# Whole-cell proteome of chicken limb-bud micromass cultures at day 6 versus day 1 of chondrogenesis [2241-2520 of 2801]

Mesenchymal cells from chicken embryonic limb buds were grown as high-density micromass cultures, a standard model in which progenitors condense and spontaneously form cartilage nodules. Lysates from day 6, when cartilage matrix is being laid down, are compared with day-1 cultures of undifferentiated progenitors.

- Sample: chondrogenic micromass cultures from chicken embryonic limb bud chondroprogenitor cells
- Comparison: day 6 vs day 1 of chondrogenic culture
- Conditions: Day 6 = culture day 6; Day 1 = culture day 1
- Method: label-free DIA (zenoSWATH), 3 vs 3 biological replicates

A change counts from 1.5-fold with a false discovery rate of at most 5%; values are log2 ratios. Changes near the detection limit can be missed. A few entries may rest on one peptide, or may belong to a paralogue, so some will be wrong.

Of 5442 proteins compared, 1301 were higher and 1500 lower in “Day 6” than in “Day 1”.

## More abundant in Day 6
- Uncharacterized protein (WDR11) [A0A1D5NU19] [+0.7, 3/3 agree]
- Thioredoxin domain-containing protein 12 (TXNDC12) [F1NLC7] [+0.7, 3/3 agree]
- WD_REPEATS_REGION domain-containing protein (WDR92) [F6VMK6] [+0.7, 3/3 agree]
- Monocarboxylate transporter 1 (SLC16A1) [Q5ZLZ6] [+0.7, 3/3 agree]
- Asparagine synthetase [glutamine-hydrolyzing] (ASNS) [F1NWF6] [+0.7, 3/3 agree]
- Myosin-9 (MYH10) [A0A1D5PM19] [+0.7, 3/3 agree]
- ASCH domain-containing protein (CXorf40B) [E1BYP9] [+0.7, 3/3 agree]
- Uncharacterized protein (TSPO) [F1NZA2] [+0.7, 3/3 agree]
- ADP-ribosylation factor 5 (ARF5) [A0A1D5P090] [+0.7, 3/3 agree]
- Fanconi anemia group I protein (FANCI) [B0I564] [+0.7, 3/3 agree]
- Uncharacterized protein (TNNT1) [Q98916] [+0.7, 3/3 agree]
- N-acetyltransferase domain-containing protein (NAA30) [F1NF93] [+0.7, 3/3 agree]
- Proteasome subunit beta (cpsmb7) [Q7ZT63] [+0.7, 3/3 agree]
- NIPSNAP domain-containing protein (NIPSNAP1) [A0A1D5NYA0] [+0.7, 3/3 agree]
- Dihydropyrimidinase-related protein 2 (CRMP2A) [Q71SG1] [+0.7, 3/3 agree]
- USP domain-containing protein (USP8) [A0A1D5PG34] [+0.7, 3/3 agree]
- Polyubiquitin-B (UBB) [A0A1D5P546] [+0.7, 3/3 agree]
- Uncharacterized protein (SRI) [A0A1D5PE56] [+0.7, 3/3 agree]
- Rib_recp_KP_reg domain-containing protein (RRBP1) [F1P0K1] [+0.7, 3/3 agree]
- Uncharacterized protein (RAB41) [A0A3Q3A9N4] [+0.7, 3/3 agree]
- Uncharacterized protein (SIPA1L1) [E1BQZ3] [+0.7, 3/3 agree]
- FERM domain-containing protein (EPB41L3) [A0A1D5PQG6] [+0.7, 3/3 agree]
- Protein SCAI (SCAI) [A0A3Q2U9L8] [+0.7, 3/3 agree]
- Uncharacterized protein (RAB8B) [E1C080] [+0.7, 3/3 agree]
- Mevalonate kinase (MVK) [E1BZ79] [+0.7, 3/3 agree]
- Uncharacterized protein (RAB7A) [E1C0F3] [+0.7, 3/3 agree]
- Protein kinase C (PRKCB) [A0A1D5PCZ1] [+0.7, 3/3 agree]
- Uncharacterized protein (ENDOG) [R4GIU0] [+0.7, 3/3 agree]
- Microtubule-associated protein RP/EB family member 2 (MAPRE2) [A0A1D5P4N3] [+0.7, 3/3 agree]
- DMAP_binding domain-containing protein (DIP2B) [A0A3Q2U035] [+0.7, 3/3 agree]
- GOLD domain-containing protein (RCJMB04_11m4) [Q5ZKC8] [+0.7, 3/3 agree]
- Guanylate cyclase (NPR2) [R4GI22] [+0.7, 3/3 agree]
- WD_REPEATS_REGION domain-containing protein (STRN3) [A0A1D5PD87] [+0.7, 3/3 agree]
- Diadenosine tetraphosphate synthetase (GARS) [Q5ZHR4] [+0.7, 3/3 agree]
- LamGL domain-containing protein (PTX3) [R4GIZ2] [+0.7, 3/3 agree]
- UBC core domain-containing protein (UBE2Z) [E1BQ87] [+0.7, 3/3 agree]
- Uncharacterized protein (RAPH1) [A0A3Q2UJ82] [+0.7, 3/3 agree]
- FAA_hydrolase domain-containing protein (FAHD2A) [A0A1D5P6S2] [+0.7, 3/3 agree]
- Uncharacterized protein (ATRN) [F1P2W2] [+0.7, 3/3 agree]
- Serine/threonine-protein kinase B-raf (BRAF) [A0A452J7W6] [+0.7, 3/3 agree]
- Calponin-homology (CH) domain-containing protein (HOOK3) [A0A3Q2U5Q3] [+0.7, 3/3 agree]
- Proteasome subunit alpha type (PSMA7) [A0A1D5PJW4] [+0.7, 3/3 agree]
- Sorting nexin-27 (RCJMB04_21n22) [Q5ZJ11] [+0.7, 3/3 agree]
- Polypeptide N-acetylgalactosaminyltransferase (GALNT2) [A0A3Q2UB17] [+0.7, 3/3 agree]
- LDLR chaperone MESD (MESDC2) [R4GI40] [+0.7, 3/3 agree]
- Low-density lipoprotein receptor-related protein 1 (LRP1) [A0A1D5P0G1] [+0.7, 3/3 agree]
- Uncharacterized protein (GEM) [A0A1D5PHS5] [+0.7, 3/3 agree]
- Actin-related protein 2 (ACTR2) [A0A3Q2TYK7] [+0.7, 3/3 agree]
- Uncharacterized protein (PITPNA) [A0A1D5PGJ1] [+0.7, 3/3 agree]
- AP-2 complex subunit sigma (CLAPS2) [A0A3Q3A7Y5] [+0.7, 3/3 agree]
- PlsC domain-containing protein (AGPAT5) [E1BSZ0] [+0.7, 3/3 agree]
- Rab-GAP TBC domain-containing protein (TBC1D2B) [F1NUZ2] [+0.7, 3/3 agree]
- Uncharacterized protein (A0A3Q2U895) [+0.7, 2/2 agree]
- Collagen alpha-1(IX) chain (COL9A1) [F1NQ20] [+0.7, 3/3 agree]
- Uncharacterized protein (ARHGAP24) [A0A3Q2TW29] [+0.7, 3/3 agree]
- Phosphoinositide phospholipase C (PLCD1) [E1C3D8] [+0.7, 3/3 agree]
- S-(hydroxymethyl)glutathione dehydrogenase (ADH4) [Q5ZK81] [+0.7, 3/3 agree]
- P-type Cu(+) transporter (F1NJ24) [+0.7, 3/3 agree]
- Alpha-carbonic anhydrase domain-containing protein (CA8) [A0A1D5PPM5] [+0.7, 3/3 agree]
- Proteasome subunit alpha type (PSMA3) [Q5ZLI2] [+0.7, 3/3 agree]
- Acetyl-CoA C-myristoyltransferase (SCP2) [F1NSS4] [+0.7, 3/3 agree]
- Uncharacterized protein (PUDP) [A0A1D5PPP2] [+0.7, 3/3 agree]
- Proteasomal ATPase-associated factor 1 (PAAF1) [F1NPD7] [+0.7, 3/3 agree]
- Proteasome subunit beta (PSMB1) [Q6JLB2] [+0.7, 3/3 agree]
- Uncharacterized protein (ECHDC2) [F1NSS6] [+0.7, 3/3 agree]
- cAMP-dependent protein kinase (PRKACB) [A0A1D5P0J5] [+0.7, 3/3 agree]
- WD repeat domain phosphoinositide-interacting protein 3 (WDR45B) [A0A1D5PQ56] [+0.7, 3/3 agree]
- Uncharacterized protein (MYO1E) [F1P4D9] [+0.7, 3/3 agree]
- Tropomyosin alpha-1 chain (TPM1) [H9L3K0] [+0.7, 3/3 agree]
- Uncharacterized protein (DCTN4) [A0A1D5PBA6] [+0.7, 3/3 agree]
- Dihydrolipoyllysine-residue succinyltransferase component of 2-oxoglutarate dehydrogenase complex, mitochondrial (DLST) [A0A1D5PQV3] [+0.7, 3/3 agree]
- Nicastrin (NCSTN) [Q5ZJB9] [+0.7, 3/3 agree]
- 4HBT domain-containing protein (ACOT13) [A0A1L1RWX6] [+0.7, 3/3 agree]
- 14-3-3 protein zeta (YWHAZ) [A0A1L1RSI2] [+0.7, 3/3 agree]
- Aldo_ket_red domain-containing protein (AKR7A2) [F1P331] [+0.7, 3/3 agree]
- Vacuolar protein sorting-associated protein 29 (VPS29) [A0A1D5PNV6] [+0.7, 3/3 agree]
- PRA1 family protein (ARL6IP5) [A0A452J822] [+0.7, 3/3 agree]
- Dolichyl-phosphate-mannose--protein mannosyltransferase (TMTC4) [F1P0M3] [+0.7, 3/3 agree]
- Cytochrome c oxidase polypeptide Va (COX5A) [E1C043] [+0.7, 3/3 agree]
- Microsomal signal peptidase 25 kDa subunit (A0A1L1RV18) [+0.7, 3/3 agree]
- M20_dimer domain-containing protein (CNDP2) [Q5ZLV5] [+0.7, 3/3 agree]
- Signal recognition particle 9 kDa protein (SRP9) [Q5ZHT7] [+0.7, 3/3 agree]
- Dolichyl-diphosphooligosaccharide--protein glycosyltransferase subunit MAGT1 (MAGT1) [F1NL85] [+0.7, 3/3 agree]
- Uncharacterized protein (VTA1) [A0A1L1RRM0] [+0.7, 3/3 agree]
- Protein kish-B (TMEM167B) [A0A1D5P6H7] [+0.7, 3/3 agree]
- Caspase 6 (D2XQ56) [+0.7, 3/3 agree]
- Uncharacterized protein (PIGU) [A0A3Q3ADU0] [+0.7, 3/3 agree]
- Uncharacterized protein (RFLNA) [E1BR21] [+0.7, 3/3 agree]
- Uncharacterized protein (LRSAM1) [E1BRU6] [+0.7, 3/3 agree]
- Stonin-1 (STON1) [E1BRM0] [+0.7, 3/3 agree]
- Carbonic anhydrase (CA9) [F1NIF0] [+0.7, 3/3 agree]
- Voltage-dependent anion-selective channel protein 3 (VDAC3) [A0A1L1RKA6] [+0.7, 3/3 agree]
- ADF actin binding protein (COTL1) [C7G537] [+0.7, 3/3 agree]
- Uncharacterized protein (ENDOD1) [E1C8W3] [+0.7, 3/3 agree]
- Uncharacterized protein (RAP2A) [E1BQI2] [+0.7, 3/3 agree]
- Uncharacterized protein (PACSIN3) [A0A3Q2TZM7] [+0.7, 3/3 agree]
- Butyryl-CoA dehydrogenase (IVD) [A0A1D5P5B2] [+0.7, 3/3 agree]
- Adrenodoxin, mitochondrial (FDX1) [R4GFJ9] [+0.7, 3/3 agree]
- Aldedh domain-containing protein (ALDH6A1) [E1C155] [+0.7, 3/3 agree]
- PlsC domain-containing protein (AGPAT3) [A0A1D5PUB7] [+0.7, 3/3 agree]
- Uncharacterized protein (TRAPPC2L) [E1BYR2] [+0.7, 3/3 agree]
- Coiled-coil domain-containing protein 93 (CCDC93) [F1NF62] [+0.7, 3/3 agree]
- Uncharacterized protein (TNS2) [A0A1D5NVE5] [+0.7, 3/3 agree]
- Epoxide hydrolase (EPHX1L) [E1C7F4] [+0.7, 3/3 agree]
- PPM-type phosphatase domain-containing protein (PPM1F) [A0A1D5PLT1] [+0.7, 3/3 agree]
- S-methyl-5'-thioadenosine phosphorylase (MTAP) [F1NCV7] [+0.7, 3/3 agree]
- Protein odr-4 homolog (C8H1orf27) [A0A1D5P804] [+0.7, 3/3 agree]
- WD_REPEATS_REGION domain-containing protein (TBL2) [A0A1D5NT33] [+0.7, 3/3 agree]
- Integrin_alpha2 domain-containing protein (ITGA4) [A0A1D5PKL9] [+0.7, 3/3 agree]
- WD_REPEATS_REGION domain-containing protein (DYNC1I2) [Q5ZK94] [+0.7, 3/3 agree]
- Uncharacterized protein (RAB35) [Q5F4C5] [+0.7, 3/3 agree]
- Rab-GAP TBC domain-containing protein (TBC1D22A) [Q5ZMI3] [+0.7, 3/3 agree]
- Mitogen-activated protein kinase (MAPK14) [A0A1D5PIQ5] [+0.7, 3/3 agree]
- WD_REPEATS_REGION domain-containing protein (DPH7) [A0A1D5P6U5] [+0.7, 3/3 agree]
- Phosphate carrier protein, mitochondrial (SLC25A3) [A0A3S5ZPB7] [+0.7, 3/3 agree]
- NADH-ubiquinone oxidoreductase chain 4 (ND4) [A0A0B5A069] [+0.7, 3/3 agree]
- Uncharacterized protein (SLC25A12) [A0A1D5PP62] [+0.6, 3/3 agree]
- Dolichyl-diphosphooligosaccharide--protein glycosyltransferase subunit DAD1 (DAD1) [A2NR64] [+0.6, 3/3 agree]
- Tyrosine-protein kinase (LYN) [Q5ZMB9] [+0.6, 3/3 agree]
- PDZ domain-containing protein (GOPC) [A0A3Q3AE84] [+0.6, 3/3 agree]
- Transaldolase (TALDO1) [A0A1D5PC23] [+0.6, 3/3 agree]
- Charged multivesicular body protein 1a (CHMP1A) [F1NPS5] [+0.6, 3/3 agree]
- Maestro heat like repeat family member 1 (LOC101749352) [A0A1D5PUD1] [+0.6, 3/3 agree]
- Protein argonaute-2 (AGO2) [F1P3Z0] [+0.6, 3/3 agree]
- Protein kinase domain-containing protein (RCJMB04_8f10) [Q5ZL06] [+0.6, 3/3 agree]
- Uncharacterized protein (RAB23) [F1NTT5] [+0.6, 3/3 agree]
- Uncharacterized protein (CYP2J22) [A0A1L1RRG6] [+0.6, 3/3 agree]
- PB1 domain-containing protein (TFG) [E1C0T1] [+0.6, 3/3 agree]
- MPN domain-containing protein (STAMBP) [A0A1D5PXK6] [+0.6, 3/3 agree]
- Non-specific serine/threonine protein kinase (MARK1) [A0A3Q2TTN3] [+0.6, 3/3 agree]
- Uncharacterized protein (PBLD) [E1C460] [+0.6, 3/3 agree]
- PlsC domain-containing protein (LPGAT1) [A0A1D5P9H8] [+0.6, 3/3 agree]
- Uncharacterized protein (EGLN1) [A0A3Q2U5Q7] [+0.6, 3/3 agree]
- Autophagy protein 5 (ATG5) [F7AY48] [+0.6, 3/3 agree]
- Uncharacterized protein (MCCC2) [F1P531] [+0.6, 3/3 agree]
- PH domain-containing protein (F1NK48) [+0.6, 3/3 agree]
- BTB domain-containing protein (KLHL41) [A0A1D5P0B5] [+0.6, 3/3 agree]
- Rhodanese domain-containing protein (A0A3Q2U1Z7) [+0.6, 3/3 agree]
- tRNA wybutosine-synthesizing protein 5 (TYW5) [A0A3Q2TWV5] [+0.6, 3/3 agree]
- Uncharacterized protein (ARL5B) [E1BQL0] [+0.6, 3/3 agree]

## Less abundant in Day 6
- Uncharacterized protein (MRPL42) [F1NWY7] [-0.8, 3/3 agree]
- RNA helicase (DDX41) [A0A1D5P7E4] [-0.8, 3/3 agree]
- Pyr_redox_2 domain-containing protein (A0A1D5P3J7) [-0.8, 3/3 agree]
- Uncharacterized protein (MTDH) [A0A1D5PR60] [-0.8, 3/3 agree]
- Late endosomal/lysosomal adaptor and MAPK and MTOR activator 1 (LAMTOR1) [A0A3Q2TWF2] [-0.8, 3/3 agree]
- Endoribonuclease Dicer (DICER1) [F1NJX0] [-0.8, 3/3 agree]
- Uncharacterized protein (EPS15L1) [A0A1D5PD59] [-0.8, 3/3 agree]
- ESCRT-II complex subunit VPS25 (VPS25) [A0A1D5NW43] [-0.8, 3/3 agree]
- Uncharacterized protein (KIF1A) [A0A1D5PHH7] [-0.8, 3/3 agree]
- Histone-lysine N-methyltransferase SETD7 (SETD7) [F1P558] [-0.8, 3/3 agree]
- BTB domain-containing protein (KCTD1) [A0A1D5P2J1] [-0.8, 3/3 agree]
- Uncharacterized protein (NUP205) [E1BV83] [-0.8, 3/3 agree]
- Eukaryote initiation factor 2 beta (EIF2B) [Q9DEQ6] [-0.8, 3/3 agree]
- Nucleophosmin (NPM1) [A0A1L1RJ78] [-0.8, 3/3 agree]
- Charged multivesicular body protein 1b (CHMP1B) [A0A1D5PT47] [-0.8, 3/3 agree]
- Anaphase-promoting complex subunit 5 (ANAPC5) [F1NK93] [-0.8, 3/3 agree]
- Vesicle-fusing ATPase (FIGNL1) [Q5ZMI9] [-0.8, 3/3 agree]
- Uncharacterized protein (FBLIM1) [E1C4X1] [-0.8, 3/3 agree]
- Probable cytosolic iron-sulfur protein assembly protein CIAO1 (CIAO1) [A0A1D5PN77] [-0.8, 3/3 agree]
- Polypyrimidine tract-binding protein 1 (PTBP1) [Q5F456] [-0.8, 3/3 agree]
- CHDCT2 domain-containing protein (A0A3Q2U257) [-0.8, 3/3 agree]
- NADH dehydrogenase [ubiquinone] 1 alpha subcomplex subunit 10, mitochondrial (RCJMB04_24e8) [Q5ZIQ5] [-0.8, 3/3 agree]
- La ribonucleoprotein domain family member 7 (LARP7) [A0A3Q2UB58] [-0.8, 3/3 agree]
- Cytochrome b5 heme-binding domain-containing protein (FADS1) [E7EDS8] [-0.8, 3/3 agree]
- Uncharacterized protein (ARL6IP1) [Q5ZLB2] [-0.8, 3/3 agree]
- Ubiquitin carboxyl-terminal hydrolase (USP10) [A0A1D5PU96] [-0.8, 3/3 agree]
- Calponin (CNN3) [A0A1L1RWF6] [-0.8, 3/3 agree]
- Uncharacterized protein (TCEA2) [A0A1L1RRP6] [-0.8, 3/3 agree]
- Prohibitin (PHB) [D5M8S3] [-0.8, 3/3 agree]
- TNF receptor-associated factor (TRAF2) [A0A090JQG8] [-0.8, 3/3 agree]
- Histone deacetylase 3 (HDAC3) [F1NH59] [-0.8, 3/3 agree]
- Uncharacterized protein (CPNE9) [Q5F3S4] [-0.8, 3/3 agree]
- PAT1 domain-containing protein (PATL1) [A0A1D5PJZ8] [-0.8, 3/3 agree]
- Uncharacterized protein (CCDC6) [A0A1D5NTR1] [-0.8, 3/3 agree]
- Mitochondrial ribosomal protein S26 (MRPS26) [Q2ACD1] [-0.8, 3/3 agree]
- Aprataxin (APTX) [F1P5K8] [-0.8, 3/3 agree]
- Evolutionarily conserved signaling intermediate in Toll pathway, mitochondrial (ECSIT) [A0A1D5PDN2] [-0.8, 3/3 agree]
- Uncharacterized protein (ZW10) [Q8UUR2] [-0.8, 3/3 agree]
- UBC core domain-containing protein (UBE2N) [A0A1D5PNL3] [-0.8, 3/3 agree]
- Myosin light polypeptide 6 (MYL4) [A0A1L1RLN6] [-0.8, 3/3 agree]
- Uncharacterized protein (VASH1) [A0A1D5PWX6] [-0.8, 3/3 agree]
- UBX domain-containing protein (FAF2) [F1NUY5] [-0.8, 3/3 agree]
- SCD domain-containing protein (STAG1) [A0A1D5NY78] [-0.8, 3/3 agree]
- Uncharacterized protein (PWP2) [A0A1L1RTK5] [-0.8, 3/3 agree]
- Sister chromatid cohesion protein PDS5 homolog A (PDS5A) [F1NIQ3] [-0.8, 3/3 agree]
- Uncharacterized protein (GALK1) [E1C1B4] [-0.8, 3/3 agree]
- Receptor protein-tyrosine kinase (EPHA2) [A0A1D5PXE5] [-0.8, 3/3 agree]
- Non-specific serine/threonine protein kinase (RIOK1) [A0A3Q2U4C8] [-0.8, 3/3 agree]
- Uncharacterized protein (PLEKHA1) [A0A1D5PHE4] [-0.8, 3/3 agree]
- PPIase cyclophilin-type domain-containing protein (NKTR) [A0A1D5PD89] [-0.8, 3/3 agree]
- Nucleolar complex protein 2 homolog (NOC2L) [Q5ZJT9] [-0.8, 3/3 agree]
- Uncharacterized protein (RCN1) [E1BXF4] [-0.8, 3/3 agree]
- Uncharacterized protein (WDR75) [A0A1D5P786] [-0.8, 3/3 agree]
- Collectin-12 (COLEC12) [F1NIN5] [-0.8, 3/3 agree]
- Uncharacterized protein (BRD4) [A0A1D5NZQ0] [-0.8, 3/3 agree]
- RNA helicase (DDX49) [A0A1D5PVV4] [-0.8, 3/3 agree]
- Uncharacterized protein (H6PD) [F1P581] [-0.8, 3/3 agree]
- Adenylyltransferase and sulfurtransferase MOCS3 (MOCS3) [E1C3M4] [-0.8, 3/3 agree]
- H15 domain-containing protein (HIST1H101) [A0A452J861] [-0.8, 3/3 agree]
- Uncharacterized protein (MIA2) [A0A1D5PD53] [-0.8, 3/3 agree]
- Complex I intermediate-associated protein 30, mitochondrial (NDUFAF1) [E1BZH1] [-0.8, 3/3 agree]
- CCT-alpha (TCP1) [Q5ZMG9] [-0.8, 3/3 agree]
- Uncharacterized protein (HEATR3) [Q5ZIS4] [-0.8, 3/3 agree]
- Eukaryotic translation initiation factor 4C (EIF1AX) [Q5ZIE2] [-0.8, 3/3 agree]
- Ribosome production factor 2 homolog (RPF2) [A0A1D5PVA3] [-0.8, 3/3 agree]
- 26S proteasome non-ATPase regulatory subunit 5 (PSMD5) [Q5F3P0] [-0.8, 3/3 agree]
- Keratinocyte-associated transmembrane protein 2 (C13H5orf15) [Q5ZKU9] [-0.8, 3/3 agree]
- Uncharacterized protein (CKAP5) [A0A3Q2U985] [-0.8, 3/3 agree]
- LIM domain-binding protein 1 (LDB1) [A0A1D5PLW2] [-0.8, 3/3 agree]
- Collagen XVIII (O93419) [-0.8, 3/3 agree]
- TPR_REGION domain-containing protein (CDC16) [Q5ZIZ9] [-0.8, 3/3 agree]
- Poly(A) polymerase (PAPOLB) [A0A1D5P5T8] [-0.8, 3/3 agree]
- Kinesin-like protein (KIF5C) [F1NE00] [-0.8, 3/3 agree]
- Leucine-rich repeat protein SHOC-2 (SHOC2) [E1BU15] [-0.8, 3/3 agree]
- TLDc domain-containing protein (TLDC1) [A0A1D5PPZ5] [-0.8, 3/3 agree]
- Fibulin-1 (FBLN1) [F1NX60] [-0.8, 3/3 agree]
- Uncharacterized protein (NUP54) [A0A1L1RVY5] [-0.8, 3/3 agree]
- Uncharacterized protein (MRPL41) [A0A3Q2UGE4] [-0.8, 3/3 agree]
- TPR_REGION domain-containing protein (TTC13) [A0A3Q2TRU5] [-0.8, 3/3 agree]
- CBFD_NFYB_HMF domain-containing protein (POLE3) [F1P2L0] [-0.8, 3/3 agree]
- Uncharacterized protein (PHF3) [A0A1D5NXL6] [-0.8, 3/3 agree]
- Uncharacterized protein (EIF2B2) [Q5ZL25] [-0.8, 3/3 agree]
- Trafficking protein particle complex subunit (TRAPPC3) [A0A3Q2TU20] [-0.8, 3/3 agree]
- Calponin-homology (CH) domain-containing protein (LRCH2) [A0A1D5PK09] [-0.8, 3/3 agree]
- PseudoU_synth_1 domain-containing protein (PUS1) [F1NZ90] [-0.8, 3/3 agree]
- Uncharacterized protein (HSPA4L) [F1NC26] [-0.8, 3/3 agree]
- ARID domain-containing protein (ARID1B) [F1P479] [-0.8, 3/3 agree]
- Eukaryotic translation initiation factor 3 subunit G (EIF3G) [A0A3Q2UCF3] [-0.8, 3/3 agree]
- TAF domain-containing protein (TAF6L) [A0A1D5P9R0] [-0.8, 3/3 agree]
- TraB domain-containing protein (RCJMB04_3p9) [Q5F403] [-0.8, 3/3 agree]
- HECT domain-containing protein (HERC4) [F1NCH3] [-0.8, 3/3 agree]
- Nucleolar GTP-binding protein 1 (GTPBP4) [Q5ZM18] [-0.7, 3/3 agree]
- Arginyl-tRNA synthetase (RARS2) [E1C229] [-0.7, 3/3 agree]
- Splicing factor, arginine/serine-rich 1 (SRSF1) [F1NQW8] [-0.7, 3/3 agree]
- Conserved oligomeric Golgi complex subunit 5 (COG5) [A0A1D5P4X2] [-0.7, 3/3 agree]
- CTP:phosphoethanolamine cytidylyltransferase (PCYT2) [F1NB62] [-0.7, 3/3 agree]
- ANK_REP_REGION domain-containing protein (GIT1) [A0A1D5P926] [-0.7, 3/3 agree]
- X-ray repair cross-complementing protein 5 (XRCC5) [A0A3Q2UA13] [-0.7, 3/3 agree]
- DNA-directed RNA polymerase (A0A3Q2UD05) [-0.7, 3/3 agree]
- Metastasin (R4GH93) [-0.7, 3/3 agree]
- U1-type domain-containing protein (ZMAT2) [Q5ZIF6] [-0.7, 3/3 agree]
- Uncharacterized protein (NID2) [A0A3Q2TSW8] [-0.7, 3/3 agree]
- IBB domain-containing protein (KPNA5) [E1C4J0] [-0.7, 3/3 agree]
- Uncharacterized protein (LRPPRC) [F1NGU3] [-0.7, 3/3 agree]
- Uncharacterized protein (NAPA) [A0A1D5NV75] [-0.7, 3/3 agree]
- RNA helicase (DDX3X) [A0A3Q2U0S7] [-0.7, 3/3 agree]
- Calcium load-activated calcium channel (TMCO1) [A0A1L1RIN1] [-0.7, 3/3 agree]
- Aminotran_1_2 domain-containing protein (SPTLC1) [E1BQI0] [-0.7, 3/3 agree]
- Sodium/potassium-transporting ATPase subunit beta (ATP1B1) [F1NSV6] [-0.7, 3/3 agree]
- Uncharacterized protein (BICD2) [E1C2N3] [-0.7, 3/3 agree]
- AA_TRNA_LIGASE_II_ALA domain-containing protein (AARSD1) [F1NC49] [-0.7, 3/3 agree]
- Lysine-specific demethylase 3A (KDM3A) [F1NJY8] [-0.7, 3/3 agree]
- Uncharacterized protein (RPS16) [R4GGJ0] [-0.7, 3/3 agree]
- CYCLIN domain-containing protein (CCNYL1) [F1P0V0] [-0.7, 3/3 agree]
- Uncharacterized protein (SCFD1) [F1NH65] [-0.7, 3/3 agree]
- Uncharacterized protein (SBF1) [A0A1D5PEM8] [-0.7, 3/3 agree]
- Protein arginine N-methyltransferase 5 (RCJMB04_14b8) [Q5ZJZ9] [-0.7, 3/3 agree]
- Protein phosphatase methylesterase 1 (PPME1) [F1P526] [-0.7, 3/3 agree]
- PP28 domain-containing protein (PDAP1) [A0A1D5PS70] [-0.7, 3/3 agree]
- Histone deacetylase 10 (A0A1D5PN47) [-0.7, 3/3 agree]
- Nuclear pore complex protein Nup85 (NUP85) [F1NRW5] [-0.7, 3/3 agree]
- Uncharacterized protein (ACOT8) [E1BVK8] [-0.7, 3/3 agree]
- RNA helicase (DHX36) [A0A1D5PHB6] [-0.7, 3/3 agree]
- CUGBP Elav-like family member 1 (CELF1) [F1ND14] [-0.7, 3/3 agree]
- Nonhistone chromosomal protein HMG-14A (A3RKL2) [-0.7, 3/3 agree]
- Uncharacterized protein (KIF21A) [A0A1D5PLP9] [-0.7, 3/3 agree]
- Uncharacterized protein (ZPR1) [F6T844] [-0.7, 3/3 agree]
- Uncharacterized protein (WBP11) [E1BSG7] [-0.7, 3/3 agree]
- Nonhistone chromosomal protein HMG-17 (HMGN2) [B4ZD28] [-0.7, 3/3 agree]
- Uncharacterized protein (MAP7D3) [A0A1D5PCE8] [-0.7, 3/3 agree]
- TPR_REGION domain-containing protein (TTC4) [A0A3Q2TU15] [-0.7, 3/3 agree]
- Nucleoplasmin domain-containing protein (NPM3) [A0A1D5PLH4] [-0.7, 3/3 agree]
- DnaJ homolog subfamily C member 2 (DNAJC2) [F1P3V8] [-0.7, 3/3 agree]
- Uncharacterized protein (NUMA1) [R4GLW9] [-0.7, 3/3 agree]
- DUF3456 domain-containing protein (CNPY3) [A0A1D5P908] [-0.7, 3/3 agree]
- Uncharacterized protein (DDI2) [A0A1D5NXK6] [-0.7, 3/3 agree]
- Uncharacterized protein (RASA3) [Q5F442] [-0.7, 3/3 agree]
- Mediator complex subunit 24 (MED24) [H9L063] [-0.7, 3/3 agree]
- Receptor tyrosine kinase-like orphan receptor 2 (ROR1) [A0SVH2] [-0.7, 3/3 agree]
- Complement component 1 Q subcomponent-binding protein, mitochondrial (SF2) [Q9W7P7] [-0.7, 3/3 agree]